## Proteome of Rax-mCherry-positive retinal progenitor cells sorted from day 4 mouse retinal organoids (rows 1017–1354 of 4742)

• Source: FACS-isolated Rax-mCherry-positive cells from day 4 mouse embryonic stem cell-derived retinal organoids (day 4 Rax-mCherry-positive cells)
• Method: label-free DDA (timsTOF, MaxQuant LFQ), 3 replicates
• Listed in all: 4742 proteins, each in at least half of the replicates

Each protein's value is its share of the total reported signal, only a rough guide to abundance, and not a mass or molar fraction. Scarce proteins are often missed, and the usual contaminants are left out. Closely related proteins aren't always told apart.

| symbol | protein name | amount (%) |
| --- | --- | --- |
| Map4 | Microtubule-associated protein 4 | 0.016 |
| Psmd8 | 26S proteasome non-ATPase regulatory subunit 8 | 0.016 |
| Pus7 | Pseudouridylate synthase 7 homolog | 0.016 |
| Lsm7 | U6 snRNA-associated Sm-like protein LSm7 | 0.016 |
| Nup54 | Nuclear pore complex protein Nup54 | 0.016 |
| Aifm1 | Apoptosis-inducing factor 1, mitochondrial | 0.016 |
| Cstf3 | Cleavage stimulation factor subunit 3 | 0.016 |
| Rfc5 | Replication factor C subunit 5 | 0.016 |
| Nol6 | Nucleolar protein 6 | 0.016 |
| Usp15 | Ubiquitin carboxyl-terminal hydrolase 15 | 0.015 |
| Prkar1a | cAMP-dependent protein kinase type I-alpha regulatory subunit | 0.015 |
| Srpk1 | SRSF protein kinase 1 | 0.015 |
| Zcchc8 | Zinc finger CCHC domain-containing protein 8 | 0.015 |
| Snrpf | Small nuclear ribonucleoprotein F | 0.015 |
| Cops6 | COP9 signalosome complex subunit 6 | 0.015 |
| Npc2 | NPC intracellular cholesterol transporter 2 | 0.015 |
| Tecr | Very-long-chain enoyl-CoA reductase | 0.015 |
| Cpne1 | Copine-1 | 0.015 |
| Idh3a | Isocitrate dehydrogenase [NAD] subunit alpha, mitochondrial | 0.015 |
| Ppil1 | Peptidyl-prolyl cis-trans isomerase-like 1 | 0.015 |
| Trmt112 | Multifunctional methyltransferase subunit TRM112-like protein | 0.015 |
| Cops5 | COP9 signalosome complex subunit 5 | 0.015 |
| Acot1 | Acyl-coenzyme A thioesterase 1 | 0.015 |
| Rrp12 | RRP12-like protein | 0.015 |
| Papss1 | Bifunctional 3'-phosphoadenosine 5'-phosphosulfate synthase 1 | 0.015 |
| Marcksl1 | MARCKS-related protein | 0.015 |
| Lmnb2 | Lamin-B2 | 0.015 |
| Mdn1 | Midasin | 0.015 |
| Rprd1b | Regulation of nuclear pre-mRNA domain-containing protein 1B | 0.015 |
| Uba3 | NEDD8-activating enzyme E1 catalytic subunit | 0.015 |
| Nomo1 | BOS complex subunit NOMO1 | 0.015 |
| Rpa3 | Replication protein A 14 kDa subunit | 0.015 |
| Polr2h | DNA-directed RNA polymerases I, II, and III subunit RPABC3 | 0.015 |
| Hip1 | Huntingtin-interacting protein 1 | 0.015 |
| Naa10 | N-alpha-acetyltransferase 10 | 0.015 |
| Elob | Elongin-B | 0.015 |
| Urod | Uroporphyrinogen decarboxylase | 0.015 |
| Fkbp1a | Peptidyl-prolyl cis-trans isomerase FKBP1A | 0.015 |
| Ppwd1 | Peptidylprolyl isomerase domain and WD repeat-containing protein 1 | 0.015 |
| Znf511 | Zinc finger protein 511 | 0.015 |
| Prkcsh | Glucosidase 2 subunit beta | 0.015 |
| Sfxn1 | Sideroflexin-1 | 0.015 |
| Cycs | Cytochrome c, somatic | 0.015 |
| Plcg1 | 1-phosphatidylinositol 4,5-bisphosphate phosphodiesterase gamma-1 | 0.015 |
| Grhpr | Glyoxylate reductase/hydroxypyruvate reductase | 0.015 |
| Bysl | Bystin | 0.015 |
| Rfc3 | Replication factor C subunit 3 | 0.015 |
| Wdr75 | WD repeat-containing protein 75 | 0.015 |
| Nudt5 | ADP-sugar pyrophosphatase | 0.015 |
| Sdhb | Succinate dehydrogenase [ubiquinone] iron-sulfur subunit, mitochondrial | 0.015 |
| Acsl3 | Fatty acid CoA ligase Acsl3 | 0.015 |
| Mtpn | Myotrophin | 0.015 |
| Znf207 | BUB3-interacting and GLEBS motif-containing protein ZNF207 | 0.015 |
| Nup153 | Nuclear pore complex protein Nup153 | 0.015 |
| Polr1c | DNA-directed RNA polymerases I and III subunit RPAC1 | 0.015 |
| Sf3b5 | Splicing factor 3B subunit 5 | 0.015 |
| Ppp1cb | Serine/threonine-protein phosphatase PP1-beta catalytic subunit | 0.015 |
| Tyms | Thymidylate synthase | 0.014 |
| Sart3 | Spliceosome associated factor 3, U4/U6 recycling protein | 0.014 |
| Daxx | Death domain-associated protein 6 | 0.014 |
| Suclg1 | Succinate--CoA ligase [ADP/GDP-forming] subunit alpha, mitochondrial | 0.014 |
| Top1 | DNA topoisomerase 1 | 0.014 |
| Nudcd1 | NudC domain-containing protein 1 | 0.014 |
| Lsm8 | U6 snRNA-associated Sm-like protein LSm8 | 0.014 |
| Xrcc5 | X-ray repair cross-complementing protein 5 | 0.014 |
| Shmt1 | Serine hydroxymethyltransferase, cytosolic | 0.014 |
| Nip7 | 60S ribosome subunit biogenesis protein NIP7 homolog | 0.014 |
| Fxr2 | RNA-binding protein FXR2 | 0.014 |
| Chordc1 | Cysteine and histidine-rich domain-containing protein 1 | 0.014 |
| Rad21 | Double-strand-break repair protein rad21 homolog | 0.014 |
| Ssrp1 | FACT complex subunit SSRP1 | 0.014 |
| Bud31 | Protein BUD31 homolog | 0.014 |
| LRWD1 | Leucine-rich repeat and WD repeat-containing protein 1 | 0.014 |
| Mat2b | Methionine adenosyltransferase 2 subunit beta | 0.014 |
| Txndc17 | Thioredoxin domain-containing protein 17 | 0.014 |
| Aacs | Acetoacetyl-CoA synthetase | 0.014 |
| Isyna1 | Inositol-3-phosphate synthase 1 | 0.014 |
| Ppp1r8 | Nuclear inhibitor of protein phosphatase 1 | 0.014 |
| Cdc23 | Cell division cycle protein 23 homolog | 0.014 |
| Snrpg | Small nuclear ribonucleoprotein G | 0.014 |
| Prkra | Interferon-inducible double-stranded RNA-dependent protein kinase activator A | 0.014 |
| Vps4b | Vacuolar protein sorting-associated protein 4B | 0.014 |
| Rpl7l1 | Large ribosomal subunit protein uL30-like 1 | 0.014 |
| Mri1 | Methylthioribose-1-phosphate isomerase | 0.014 |
| Thumpd1 | THUMP domain-containing protein 1 | 0.014 |
| Sympk | Symplekin | 0.014 |
| Igfbp2 | Insulin-like growth factor-binding protein 2 | 0.014 |
| Suclg2 | Succinate--CoA ligase [GDP-forming] subunit beta, mitochondrial | 0.014 |
| Nploc4 | Nuclear protein localization protein 4 homolog | 0.014 |
| Kpna4 | Importin subunit alpha-3 | 0.014 |
| Pds5b | Sister chromatid cohesion protein PDS5 homolog B | 0.014 |
| Nup88 | Nuclear pore complex protein Nup88 | 0.014 |
| Eif3a | Eukaryotic translation initiation factor 3 subunit A | 0.014 |
| Ints1 | Integrator complex subunit 1 | 0.014 |
| Srp68 | Signal recognition particle subunit SRP68 | 0.014 |
| Echs1 | Enoyl-CoA hydratase, mitochondrial | 0.014 |
| Rbm15 | RNA-binding protein 15 | 0.014 |
| Nucb1 | Nucleobindin-1 | 0.014 |
| Map1s | Microtubule-associated protein 1S | 0.014 |
| Tnpo3 | Transportin-3 | 0.014 |
| Idh3g | Isocitrate dehydrogenase [NAD] subunit gamma 1, mitochondrial | 0.014 |
| Usp47 | Ubiquitin carboxyl-terminal hydrolase 47 | 0.014 |
| Sec31a | Protein transport protein Sec31A | 0.014 |
| Eif3c | Eukaryotic translation initiation factor 3 subunit C | 0.013 |
| Pak1ip1 | p21-activated protein kinase-interacting protein 1 | 0.013 |
| Srp54 | Signal recognition particle subunit SRP54 | 0.013 |
| Morf4l1 | Mortality factor 4-like protein 1 | 0.013 |
| Kif2a | Kinesin-like protein KIF2A | 0.013 |
| Prrc2c | Protein PRRC2C | 0.013 |
| Usp4 | Ubiquitin carboxyl-terminal hydrolase 4 | 0.013 |
| Metap1 | Methionine aminopeptidase 1 | 0.013 |
| Ube2c | Ubiquitin-conjugating enzyme E2 C | 0.013 |
| Ddx56 | Probable ATP-dependent RNA helicase DDX56 | 0.013 |
| Trim71 | E3 ubiquitin-protein ligase TRIM71 | 0.013 |
| Ap2a1 | AP-2 complex subunit alpha-1 | 0.013 |
| Wdr46 | WD repeat-containing protein 46 | 0.013 |
| Qdpr | Dihydropteridine reductase | 0.013 |
| Dnajc8 | DnaJ homolog subfamily C member 8 | 0.013 |
| Etfb | Electron transfer flavoprotein subunit beta | 0.013 |
| Samm50 | Sorting and assembly machinery component 50 homolog | 0.013 |
| Mbd3 | Methyl-CpG-binding domain protein 3 | 0.013 |
| P4ha1 | Prolyl 4-hydroxylase subunit alpha-1 | 0.013 |
| Ddx24 | ATP-dependent RNA helicase DDX24 | 0.013 |
| Nol9 | Polynucleotide 5'-hydroxyl-kinase NOL9 | 0.013 |
| Nae1 | NEDD8-activating enzyme E1 regulatory subunit | 0.013 |
| Utp18 | U3 small nucleolar RNA-associated protein 18 homolog | 0.013 |
| Ipo9 | Importin-9 | 0.013 |
| Znf512 | Zinc finger protein 512 | 0.013 |
| Mogs | Mannosyl-oligosaccharide glucosidase | 0.013 |
| Gstm5 | Glutathione S-transferase Mu 5 | 0.013 |
| Tpm3-rs7 | Tropomyosin 3, related sequence 7 | 0.013 |
| Eif3j1 | Eukaryotic translation initiation factor 3 subunit J-A | 0.013 |
| Armc10 | Armadillo repeat-containing protein 10 | 0.013 |
| Txndc12 | Thioredoxin domain-containing protein 12 | 0.013 |
| Ppp5c | Serine/threonine-protein phosphatase 5 | 0.013 |
| Strbp | Spermatid perinuclear RNA-binding protein | 0.013 |
| Rac1/Rac3 | Ras-related C3 botulinum toxin substrate 1 | 0.013 |
| Wdr82 | WD repeat-containing protein 82 | 0.013 |
| Ythdf3 | YTH domain-containing family protein 3 | 0.013 |
| Ndufa10 | NADH dehydrogenase [ubiquinone] 1 alpha subcomplex subunit 10, mitochondrial | 0.013 |
| Arpc2 | Actin-related protein 2/3 complex subunit 2 | 0.013 |
| Trmt2a | tRNA (uracil-5-)-methyltransferase homolog A | 0.013 |
| Larp7 | La-related protein 7 | 0.013 |
| Vps29 | Vacuolar protein sorting-associated protein 29 | 0.013 |
| Sart1 | U4/U6.U5 tri-snRNP-associated protein 1 | 0.013 |
| Pole | DNA polymerase epsilon catalytic subunit A | 0.013 |
| Ptpn11 | Tyrosine-protein phosphatase non-receptor type 11 | 0.013 |
| Tbcb | Tubulin-folding cofactor B | 0.013 |
| Cttn | Src substrate cortactin | 0.013 |
| Rrp9 | U3 small nucleolar RNA-interacting protein 2 | 0.013 |
| Ttn | Titin | 0.013 |
| Usp19 | Ubiquitin carboxyl-terminal hydrolase 19 | 0.013 |
| Rab11b | Ras-related protein Rab-11B | 0.012 |
| Eml4 | Echinoderm microtubule-associated protein-like 4 | 0.012 |
| Kdm3b | Lysine-specific demethylase 3B | 0.012 |
| Pcyox1 | Prenylcysteine oxidase 1 | 0.012 |
| Uqcrfs1 | Cytochrome b-c1 complex subunit Rieske, mitochondrial | 0.012 |
| Spart | Spartin | 0.012 |
| Prdx3 | Thioredoxin-dependent peroxide reductase, mitochondrial | 0.012 |
| Utp20 | Small subunit processome component 20 homolog | 0.012 |
| RO60 | RNA-binding protein Ro60 | 0.012 |
| Zdbf2 | DBF4-type zinc finger-containing protein 2 homolog | 0.012 |
| Tmed10 | Transmembrane emp24 domain-containing protein 10 | 0.012 |
| Map2k1 | Dual specificity mitogen-activated protein kinase kinase 1 | 0.012 |
| Ago2 | Protein argonaute-2 | 0.012 |
| Exosc7 | Exosome complex exonuclease RRP42 | 0.012 |
| Grb2 | Growth factor receptor-bound protein 2 | 0.012 |
| Grwd1 | Glutamate-rich WD repeat-containing protein 1 | 0.012 |
| Timm44 | Mitochondrial import inner membrane translocase subunit TIM44 | 0.012 |
| Cdv3 | Protein CDV3 | 0.012 |
| Chaf1b | Chromatin assembly factor 1 subunit B | 0.012 |
| Slc3a2 | Amino acid transporter heavy chain SLC3A2 | 0.012 |
| Ubqln4 | Ubiquilin-4 | 0.012 |
| Cdc73 | Parafibromin | 0.012 |
| Ppp6c | Serine/threonine-protein phosphatase 6 catalytic subunit | 0.012 |
| Bsg | Basigin | 0.012 |
| Hadha | Trifunctional enzyme subunit alpha, mitochondrial | 0.012 |
| Ube2m | NEDD8-conjugating enzyme Ubc12 | 0.012 |
| Hspbp1 | Hsp70-binding protein 1 | 0.012 |
| Psme1 | Proteasome activator complex subunit 1 | 0.012 |
| Flnc | Filamin-C | 0.012 |
| Cdc40 | Pre-mRNA-processing factor 17 | 0.012 |
| Ppih | Peptidyl-prolyl cis-trans isomerase H | 0.012 |
| Cul3 | Cullin-3 | 0.012 |
| Rab14 | Ras-related protein Rab-14 | 0.012 |
| Rap1b | Ras-related protein Rap-1b | 0.012 |
| Rcn1 | Reticulocalbin-1 | 0.012 |
| Wdr74 | WD repeat-containing protein 74 | 0.012 |
| Gtf3c1 | General transcription factor 3C polypeptide 1 | 0.012 |
| Enah | Protein enabled homolog | 0.012 |
| Dcaf13 | DDB1- and CUL4-associated factor 13 | 0.012 |
| Pmpca | Mitochondrial-processing peptidase subunit alpha | 0.012 |
| Pax6 | Paired box protein Pax-6 | 0.012 |
| Mthfd2 | Bifunctional methylenetetrahydrofolate dehydrogenase/cyclohydrolase, mitochondrial | 0.012 |
| Larp4 | La-related protein 4 | 0.012 |
| Nob1 | RNA-binding protein NOB1 | 0.012 |
| Uhrf2 | E3 ubiquitin-protein ligase UHRF2 | 0.012 |
| Snx5 | Sorting nexin-5 | 0.012 |
| Rpl36a | Large ribosomal subunit protein eL42 | 0.012 |
| Rbm39 | RNA-binding protein 39 | 0.012 |
| Bcat1 | Branched-chain-amino-acid aminotransferase, cytosolic | 0.012 |
| Srsf10 | Serine/arginine-rich splicing factor 10 | 0.012 |
| Atad3a | ATPase family AAA domain-containing protein 3A | 0.012 |
| Qrich1 | Transcriptional regulator QRICH1 | 0.012 |
| Stmn1/Stmn2 | Stathmin | 0.012 |
| Mpst | 3-mercaptopyruvate sulfurtransferase | 0.012 |
| Ap1g1 | AP-1 complex subunit gamma-1 | 0.012 |
| Cul5 | Cullin-5 | 0.012 |
| Iars2 | Isoleucine--tRNA ligase, mitochondrial | 0.012 |
| Tubg1 | Tubulin gamma-1 chain | 0.012 |
| Hypk | Huntingtin-interacting protein K | 0.012 |
| Dnajb11 | DnaJ homolog subfamily B member 11 | 0.012 |
| Tmed9 | Transmembrane emp24 domain-containing protein 9 | 0.012 |
| Gcat | 2-amino-3-ketobutyrate coenzyme A ligase, mitochondrial | 0.012 |
| Gtf2e2 | General transcription factor IIE subunit 2 | 0.012 |
| Stag2 | Cohesin subunit SA-2 | 0.012 |
| Ppp4r2 | Serine/threonine-protein phosphatase 4 regulatory subunit 2 | 0.012 |
| Wapl | Wings apart-like protein homolog | 0.012 |
| Lsm3 | U6 snRNA-associated Sm-like protein LSm3 | 0.012 |
| Clpp | ATP-dependent Clp protease proteolytic subunit, mitochondrial | 0.012 |
| Elac2 | Zinc phosphodiesterase ELAC protein 2 | 0.012 |
| Ptpa | Serine/threonine-protein phosphatase 2A activator | 0.012 |
| Wdr18 | WD repeat-containing protein 18 | 0.012 |
| Nacc1 | Nucleus accumbens-associated protein 1 | 0.012 |
| Gpx1 | Glutathione peroxidase 1 | 0.012 |
| Spag7 | Sperm-associated antigen 7 | 0.012 |
| Nop53 | Ribosome biogenesis protein NOP53 | 0.012 |
| Pgrmc1 | Membrane-associated progesterone receptor component 1 | 0.012 |
| Larp1 | La-related protein 1 | 0.011 |
| Ipo4 | Importin-4 | 0.011 |
| Cyfip1 | Cytoplasmic FMR1-interacting protein 1 | 0.011 |
| Ptpn13 | Tyrosine-protein phosphatase non-receptor type 13 | 0.011 |
| Nsf | Vesicle-fusing ATPase | 0.011 |
| Erlin2 | Erlin-2 | 0.011 |
| Colgalt1 | Procollagen galactosyltransferase 1 | 0.011 |
| Zcchc3 | Zinc finger CCHC domain-containing protein 3 | 0.011 |
| Rab2a | Ras-related protein Rab-2A | 0.011 |
| RtcA | RNA 3'-terminal phosphate cyclase | 0.011 |
| Pepd | Xaa-Pro dipeptidase | 0.011 |
| Saal1 | Protein SAAL1 | 0.011 |
| Ints9 | Integrator complex subunit 9 | 0.011 |
| Hsd17b12 | Very-long-chain 3-oxoacyl-CoA reductase | 0.011 |
| Nif3l1 | NIF3-like protein 1 | 0.011 |
| Numa1 | Nuclear mitotic apparatus protein 1 | 0.011 |
| Tomm22 | Mitochondrial import receptor subunit TOM22 homolog | 0.011 |
| Anapc1 | Anaphase-promoting complex subunit 1 | 0.011 |
| Decr1 | 2,4-dienoyl-CoA reductase [(3E)-enoyl-CoA-producing], mitochondrial | 0.011 |
| Nsd1 | Histone-lysine N-methyltransferase, H3 lysine-36 specific | 0.011 |
| Dctpp1 | dCTP pyrophosphatase 1 | 0.011 |
| Kif2c | Kinesin-like protein KIF2C | 0.011 |
| Ppa2 | Inorganic pyrophosphatase 2, mitochondrial | 0.011 |
| Hmox2 | Heme oxygenase 2 | 0.011 |
| Orc1 | Origin recognition complex subunit 1 | 0.011 |
| Atp5mf | ATP synthase F(0) complex subunit f, mitochondrial | 0.011 |
| Stxbp2 | Syntaxin-binding protein 2 | 0.011 |
| Dpy30 | Protein dpy-30 homolog | 0.011 |
| Tsnax | Translin-associated protein X | 0.011 |
| Mad2l1 | Mitotic spindle assembly checkpoint protein MAD2A | 0.011 |
| Topbp1 | DNA topoisomerase 2-binding protein 1 | 0.011 |
| Clasp1 | CLIP-associating protein 1 | 0.011 |
| Ik | Protein Red | 0.011 |
| Camsap3 | Calmodulin-regulated spectrin-associated protein 3 | 0.011 |
| Plk1 | Serine/threonine-protein kinase PLK1 | 0.011 |
| Ythdf2 | YTH domain-containing family protein 2 | 0.011 |
| Ddx54 | ATP-dependent RNA helicase DDX54 | 0.011 |
| Ppm1g | Protein phosphatase 1G | 0.011 |
| Arf4 | ADP-ribosylation factor 4 | 0.011 |
| Ylpm1 | YLP motif-containing protein 1 | 0.011 |
| Pmpcb | Mitochondrial-processing peptidase subunit beta | 0.011 |
| Kif11 | Kinesin-like protein KIF11 | 0.011 |
| Faf2 | FAS-associated factor 2 | 0.011 |
| Ezr | Ezrin | 0.011 |
| Smpd4 | Sphingomyelin phosphodiesterase 4 | 0.011 |
| Rbm22 | Pre-mRNA-splicing factor RBM22 | 0.011 |
| Drg2 | Developmentally-regulated GTP-binding protein 2 | 0.011 |
| Xrcc6 | X-ray repair cross-complementing protein 6 | 0.011 |
| Prpsap2 | Phosphoribosyl pyrophosphate synthase-associated protein 2 | 0.011 |
| Fermt2 | Fermitin family homolog 2 | 0.011 |
| Znf326 | DBIRD complex subunit ZNF326 | 0.011 |
| Acad9 | Complex I assembly factor ACAD9, mitochondrial | 0.011 |
| Cd2bp2 | CD2 antigen cytoplasmic tail-binding protein 2 | 0.011 |
| Gsk3b | Glycogen synthase kinase-3 beta | 0.011 |
| Utp6 | U3 small nucleolar RNA-associated protein 6 homolog | 0.011 |
| Anp32e | Acidic leucine-rich nuclear phosphoprotein 32 family member E | 0.011 |
| Ppie | Peptidyl-prolyl cis-trans isomerase E | 0.011 |
| Pno1 | RNA-binding protein PNO1 | 0.011 |
| Nup210 | Nuclear pore membrane glycoprotein 210 | 0.011 |
| Eras | GTPase ERas | 0.011 |
| Ctnnbl1 | Beta-catenin-like protein 1 | 0.011 |
| Nup43 | Nucleoporin Nup43 | 0.011 |
| Grsf1 | G-rich sequence factor 1 | 0.011 |
| Ap1b1 | AP-1 complex subunit beta-1 | 0.011 |
| Rcor2 | REST corepressor 2 | 0.011 |
| Ddx3y | ATP-dependent RNA helicase DDX3Y | 0.011 |
| Pola1 | DNA polymerase alpha catalytic subunit | 0.011 |
| Tubb4a | Tubulin beta-4A chain | 0.011 |
| Maoa | Amine oxidase [flavin-containing] A | 0.011 |
| Tsn | Translin | 0.011 |
| Ybx3 | Y-box-binding protein 3 | 0.011 |
| Nhp2 | H/ACA ribonucleoprotein complex subunit 2 | 0.011 |
| Ppan | Suppressor of SWI4 1 homolog | 0.011 |
| Thoc1 | THO complex subunit 1 | 0.011 |
| Anp32b | Acidic leucine-rich nuclear phosphoprotein 32 family member B | 0.011 |
| Znf638 | Zinc finger protein 638 | 0.011 |
| Pum1 | Pumilio homolog 1 | 0.011 |
| Cecr2 | Chromatin remodeling regulator CECR2 | 0.011 |
| Safb | Scaffold attachment factor B1 | 0.011 |
| Gtpbp1 | GTP-binding protein 1 | 0.011 |
| Tjp1 | Tight junction protein 1 | 0.011 |
| Timm50 | Mitochondrial import inner membrane translocase subunit TIM50 | 0.011 |
| Arpc4 | Actin-related protein 2/3 complex subunit 4 | 0.011 |
| Dlst | Dihydrolipoyllysine-residue succinyltransferase component of 2-oxoglutarate dehydrogenase complex, mitochondrial | 0.011 |
| Rrp1b | Ribosomal RNA processing protein 1 homolog B | 0.01 |
| Usp48 | Ubiquitin carboxyl-terminal hydrolase 48 | 0.01 |
| Ezh2 | Histone-lysine N-methyltransferase EZH2 | 0.01 |
| Kpna6 | Importin subunit alpha-7 | 0.01 |
| Birc6 | Dual E2 ubiquitin-conjugating enzyme/E3 ubiquitin-protein ligase BIRC6 | 0.01 |
| Trrap | Transformation/transcription domain-associated protein | 0.01 |
| Atp5f1d | ATP synthase F(1) complex subunit delta, mitochondrial | 0.01 |
| Pwp2 | Periodic tryptophan protein 2 homolog | 0.01 |
| Gdi1 | Rab GDP dissociation inhibitor alpha | 0.01 |
| Gtf3c4 | General transcription factor 3C polypeptide 4 | 0.01 |
| Ubr4 | E3 ubiquitin-protein ligase UBR4 | 0.01 |
| Tpx2 | Targeting protein for Xklp2 | 0.01 |
| Tpd52l2 | Tumor protein D54 | 0.01 |
| Ndufs2 | NADH dehydrogenase [ubiquinone] iron-sulfur protein 2, mitochondrial | 0.01 |
| Ssbp1 | Single-stranded DNA-binding protein, mitochondrial | 0.01 |
| Utp14a | U3 small nucleolar RNA-associated protein 14 homolog A | 0.01 |
| Supt5h | Transcription elongation factor SPT5 | 0.01 |
| Bckdha | 2-oxoisovalerate dehydrogenase subunit alpha, mitochondrial | 0.01 |
| Sgo1 | Shugoshin 1 | 0.01 |
| Rps6ka1 | Ribosomal protein S6 kinase alpha-1 | 0.01 |
| Fip1l1 | Pre-mRNA 3'-end-processing factor FIP1 | 0.01 |
| Kif1a | Kinesin-like protein KIF1A | 0.01 |
| Papola | Poly(A) polymerase alpha | 0.01 |
| Lypla2 | Acyl-protein thioesterase 2 | 0.01 |
| Opa1 | Dynamin-like GTPase OPA1, mitochondrial | 0.01 |
| Rbx1 | E3 ubiquitin-protein ligase RBX1 | 0.01 |